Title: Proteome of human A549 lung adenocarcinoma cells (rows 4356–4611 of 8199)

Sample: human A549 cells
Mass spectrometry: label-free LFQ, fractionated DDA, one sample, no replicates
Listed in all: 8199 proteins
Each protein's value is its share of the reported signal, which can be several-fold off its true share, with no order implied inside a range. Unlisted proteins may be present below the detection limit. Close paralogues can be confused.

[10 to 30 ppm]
A8K8U3 Calcium-transporting ATPase
ABT1 Activator of basal transcription 1
ACAD10 Acyl-CoA dehydrogenase family member 10
ACBD6 Acyl-CoA-binding domain-containing protein 6
ACOT8 Acyl-coenzyme A thioesterase 8
AFTPH Aftiphilin
AKT1 RAC-alpha serine/threonine-protein kinase
ALDH7A1 Alpha-aminoadipic semialdehyde dehydrogenase
ALG5 Dolichyl-phosphate beta-glucosyltransferase
AMY2A/AMY2B Pancreatic alpha-amylase
ANKMY2 Ankyrin repeat and MYND domain-containing protein 2
ANKZF1 tRNA endonuclease ANKZF1
ANO10 Anoctamin-10
APOOL MICOS complex subunit MIC27
APTX Aprataxin
ARHGAP26 Rho GTPase-activating protein 26
ASF1A Histone chaperone ASF1A
ATG4B Cysteine protease ATG4B
ATP6AP1 V-type proton ATPase subunit S1
ATP6AP2 Renin receptor
ATP7A Copper-transporting ATPase 1
ATPAF1 ATP synthase mitochondrial F1 complex assembly factor 1
AUH Methylglutaconyl-CoA hydratase, mitochondrial
AZGP1 Zinc-alpha-2-glycoprotein
B3KXN9 2-aminoethanethiol dioxygenase
BAG1 BAG family molecular chaperone regulator 1
BORCS6 BLOC-1-related complex subunit 6
BST1 ADP-ribosyl cyclase/cyclic ADP-ribose hydrolase 2
C19orf53 Leydig cell tumor 10 kDa protein homolog
C1GALT1 Glycoprotein-N-acetylgalactosamine 3-beta-galactosyltransferase 1
CAMK1 Calcium/calmodulin-dependent protein kinase type 1
CASKIN2 Caskin-2
CBL E3 ubiquitin-protein ligase CBL
CCDC43 Coiled-coil domain-containing protein 43
CCNH Cyclin-H
CDC34 Ubiquitin-conjugating enzyme E2 R1
CDC37L1 Hsp90 co-chaperone Cdc37-like 1
CEP43 Centrosomal protein 43
CEP55 Centrosomal protein of 55 kDa
CFAP20 Cilia- and flagella-associated protein 20
CFAP298 Cilia- and flagella-associated protein 298
CGAS Cyclic GMP-AMP synthase
CHAC2 Glutathione-specific gamma-glutamylcyclotransferase 2
CHCHD5 Coiled-coil-helix-coiled-coil-helix domain-containing protein 5
CHUK Inhibitor of nuclear factor kappa-B kinase subunit alpha
CNTNAP3 Contactin-associated protein-like 3
COX11 Cytochrome c oxidase assembly protein COX11, mitochondrial
COX15 Heme A synthase COX15
CRYBG3 Very large A-kinase anchor protein
CRYZL1 Quinone oxidoreductase-like protein 1
CST3 Cystatin-C
CXorf38 Uncharacterized protein CXorf38
CYBC1 Cytochrome b-245 chaperone 1
DDHD2 Triacylglycerol hydrolase DDHD2
DDX60L Probable ATP-dependent RNA helicase DDX60-like
DGAT1 Diacylglycerol O-acyltransferase 1
DGKA Diacylglycerol kinase alpha
DHPS Deoxyhypusine synthase
DHX33 ATP-dependent RNA helicase DHX33
DHX34 Probable ATP-dependent RNA helicase DHX34
DKFZp686M0430 Uncharacterized protein DKFZp686M0430
DMTN Dematin
DMXL2 DmX-like protein 2
DNAH1 Dynein axonemal heavy chain 1
DNAJB2 DnaJ homolog subfamily B member 2
DR1 Protein Dr1
DTX3L E3 ubiquitin-protein ligase DTX3L
EDEM3 ER degradation-enhancing alpha-mannosidase-like protein 3
ELOVL5 Very long chain fatty acid elongase 5
EPB41 Protein 4.1
EPB41L5 Band 4.1-like protein 5
EPHB4 Ephrin type-B receptor 4
FAM120C Constitutive coactivator of PPAR-gamma-like protein 2
FAM169A Soluble lamin-associated protein of 75 kDa
FAM20B Glycosaminoglycan xylosylkinase
FARS2 Phenylalanine--tRNA ligase, mitochondrial
FAT1 Protocadherin Fat 1
FBXO21 F-box only protein 21
FBXO3 F-box only protein 3
FERMT1 Fermitin family homolog 1
FILIP1L Filamin A-interacting protein 1-like
FOSL2 Fos-related antigen 2
FRY Protein furry homolog
FTSJ1 tRNA (cytidine(32)/guanosine(34)-2'-O)-methyltransferase
FXYD5 FXYD domain-containing ion transport regulator 5
GALT Galactose-1-phosphate uridylyltransferase
GATB Glutamyl-tRNA(Gln) amidotransferase subunit B, mitochondrial
GCNT3 Beta-1,3-galactosyl-O-glycosyl-glycoprotein beta-1,6-N-acetylglucosaminyltransferase 3
GDE1 Glycerophosphodiester phosphodiesterase 1
GLCE D-glucuronyl C5-epimerase
GNB1L Guanine nucleotide-binding protein subunit beta-like protein 1
GPAT3 Glycerol-3-phosphate acyltransferase 3
GPATCH1 G patch domain-containing protein 1
GPN1 GPN-loop GTPase 1
GPR107 Protein GPR107
GPX2 Glutathione peroxidase 2
GRK2 Beta-adrenergic receptor kinase 1
GTF2H2/GTF2H2C General transcription factor IIH subunit 2
GTPBP1 GTP-binding protein 1
HABP4 Intracellular hyaluronan-binding protein 4
HINT3 Adenosine 5'-monophosphoramidase HINT3
HMCES Abasic site processing protein HMCES
IBA57 Iron-sulfur cluster assembly factor IBA57, mitochondrial
IFT74 Intraflagellar transport protein 74 homolog
IGFBP7 Insulin-like growth factor-binding protein 7
IMUP Immortalization up-regulated protein
INPP5K Inositol polyphosphate 5-phosphatase K
KATNA1 Katanin p60 ATPase-containing subunit A1
KMT2D Histone-lysine N-methyltransferase 2D
KRT80 Keratin, type II cytoskeletal 80
LAMTOR2 Ragulator complex protein LAMTOR2
LIMK2 Protein phosphatase 1 regulatory subunit 14
LMF2 Lipase maturation factor 2
LPCAT3 Lysophospholipid acyltransferase 5
LRCH3 DISP complex protein LRCH3
LRRC7 Leucine-rich repeat-containing protein 7
LSM1 U6 snRNA-associated Sm-like protein LSm1
MADD MAP kinase-activating death domain protein
MAP3K2 Mitogen-activated protein kinase kinase kinase 2
MBP Myelin basic protein
MED15 Mediator of RNA polymerase II transcription subunit 15
MGA MAX gene-associated protein
MKLN1 Muskelin
MLST8 Target of rapamycin complex subunit LST8
MLYCD Malonyl-CoA decarboxylase, mitochondrial
MRPL2 Large ribosomal subunit protein uL2m
MRPL22 Large ribosomal subunit protein uL22m
MRPL30 Large ribosomal subunit protein uL30m
MRPL34 Large ribosomal subunit protein bL34m
MSRB3 Peptide-methionine (R)-S-oxide reductase
MT-ATP8 ATP synthase F(0) complex subunit 8
MT-ND2 NADH-ubiquinone oxidoreductase chain 2
MZT2B Mitotic-spindle organizing protein 2B
NAA30 N-alpha-acetyltransferase 30
NAGLU Alpha-N-acetylglucosaminidase
NAPRT Nicotinate phosphoribosyltransferase
NCAPG2 Condensin-2 complex subunit G2
NCOA3 Nuclear receptor coactivator 3
NCS1 Neuronal calcium sensor 1
NDUFAF3 NADH dehydrogenase [ubiquinone] 1 alpha subcomplex assembly factor 3
NEPRO Nucleolus and neural progenitor protein
NFIA Nuclear factor 1 A-type
NFX1 Transcriptional repressor NF-X1
NSMCE1 Non-structural maintenance of chromosomes element 1 homolog
NSRP1 Nuclear speckle splicing regulatory protein 1
NT5DC3 5'-nucleotidase domain-containing protein 3
NUBPL Iron-sulfur cluster transfer protein NUBPL
NUDT15 Nucleotide triphosphate diphosphatase NUDT15
ORC5 Origin recognition complex subunit 5
OTUD6B Deubiquitinase OTUD6B
PAK1 Serine/threonine-protein kinase PAK 1
PANK2 Pantothenate kinase 2, mitochondrial
PARD6B Partitioning defective 6 homolog beta
PATJ InaD-like protein
PCIF1 mRNA (2'-O-methyladenosine-N(6)-)-methyltransferase
PHRF1 PHD and RING finger domain-containing protein 1
PIK3C3 Phosphatidylinositol 3-kinase catalytic subunit type 3
PLD1 Phospholipase D1
PMS2 Mismatch repair endonuclease PMS2
PNPLA2 Patatin-like phospholipase domain-containing protein 2
POLG DNA polymerase subunit gamma-1
POMP Proteasome maturation protein
PPIL3 Peptidyl-prolyl cis-trans isomerase-like 3
PPP1R14A Protein phosphatase 1 regulatory subunit 14A
PPP2R1B Serine/threonine-protein phosphatase 2A 65 kDa regulatory subunit A beta isoform
PRKCD Protein kinase C delta type
PRPF38B Pre-mRNA-splicing factor 38B
PSEN1 Presenilin-1
Q5U0L9 Homer protein homolog 3
QPCTL Glutaminyl-peptide cyclotransferase-like protein
RAB23 Ras-related protein Rab-23
RAB34 Ras-related protein Rab-34
RAB8B Ras-related protein Rab-8B
RABAC1 Prenylated Rab acceptor protein 1
RANBP9 Ran-binding protein 9
RAPGEF6 Rap guanine nucleotide exchange factor 6
RAPH1 Ras association (RalGDS/AF-6) and pleckstrin homology domains 1
RASAL2 Ras GTPase-activating protein nGAP
RDH10 Retinol dehydrogenase 10
REPIN1 DNA-binding protein REPIN1
RIDA 2-iminobutanoate/2-iminopropanoate deaminase
RINT1 RAD50-interacting protein 1
RIPK2 Receptor-interacting serine/threonine-protein kinase 2
RIPOR1 Rho family-interacting cell polarization regulator 1
RNASE1 Ribonuclease pancreatic
RNF123 E3 ubiquitin-protein ligase RNF123
RNGTT mRNA-capping enzyme
ROMO1 Reactive oxygen species modulator 1
RRM2B Ribonucleoside-diphosphate reductase subunit M2 B
RUSF1 RUS family member 1
SAMD1 Sterile alpha motif domain-containing protein 1
SBF1 Myotubularin-related protein 5
SCAMP4 Secretory carrier-associated membrane protein 4
SCPEP1 Retinoid-inducible serine carboxypeptidase
SDF2 Stromal cell-derived factor 2
SEPTIN9 Septin-9
SERINC1 Serine incorporator 1
SETDB1 Histone-lysine N-methyltransferase SETDB1
SFT2D3 Vesicle transport protein SFT2C
SIAE Sialate O-acetylesterase
SLC22A3 Solute carrier family 22 member 3
SLC25A20 Mitochondrial carnitine/acylcarnitine carrier protein
SLC29A1 Equilibrative nucleoside transporter 1
SLC39A6 Zinc transporter ZIP6
SLC5A6 Sodium-dependent multivitamin transporter
SLMAP Sarcolemmal membrane-associated protein
SMARCAL1 SWI/SNF-related matrix-associated actin-dependent regulator of chromatin subfamily A-like protein 1
SNX7 Sorting nexin-7
SOS1 Son of sevenless homolog 1
SOWAHC Ankyrin repeat domain-containing protein SOWAHC
SPAG1
SPC25 Kinetochore protein Spc25
SPDL1 Protein Spindly
SPINT2 Kunitz-type protease inhibitor 2
SRSF4 Serine/arginine-rich splicing factor 4
STAG1 Cohesin subunit SA-1
STX10 Syntaxin-10
STX18 Syntaxin-18
TAF7 Transcription initiation factor TFIID subunit 7
TANC1 Protein TANC1
TFB1M Dimethyladenosine transferase 1, mitochondrial
THYN1 Thymocyte nuclear protein 1
TIMM17B Mitochondrial import inner membrane translocase subunit Tim17-B
TIMM29 Mitochondrial import inner membrane translocase subunit Tim29
TMEM11 Transmembrane protein 11, mitochondrial
TMEM179B Transmembrane protein 179B
TMEM209 Transmembrane protein 209
TMEM230 Transmembrane protein 230
TMEM70 Transmembrane protein 70, mitochondrial
TMEM87A Transmembrane protein 87A
TNS4 Tensin-4
TOE1 Target of EGR1 protein 1
TOX4 TOX high mobility group box family member 4
TRIM21 E3 ubiquitin-protein ligase TRIM21
TSEN15 tRNA-splicing endonuclease subunit Sen15
TSEN2 tRNA-splicing endonuclease subunit Sen2
TTC28 Tetratricopeptide repeat protein 28
TTK Dual specificity protein kinase TTK
UIMC1 BRCA1-A complex subunit RAP80
UPF3B Regulator of nonsense transcripts 3B
USP16 Ubiquitin carboxyl-terminal hydrolase 16
USP25 Ubiquitin carboxyl-terminal hydrolase 25
USP28 Ubiquitin carboxyl-terminal hydrolase 28
USP4 Ubiquitin carboxyl-terminal hydrolase 4
UXT Protein UXT
VAMP2 Vesicle-associated membrane protein 2
VARS2 Valine--tRNA ligase, mitochondrial
VPS41 Vacuolar protein sorting-associated protein 41 homolog
YIPF1 Protein YIPF1
YIPF3 Protein YIPF3
YIPF4 Protein YIPF4
ZFYVE19 Abscission/NoCut checkpoint regulator
ZGPAT Zinc finger CCCH-type with G patch domain-containing protein
ZNF281 Zinc finger protein 281
ZNHIT2 Zinc finger HIT domain-containing protein 2
ZWILCH Protein zwilch homolog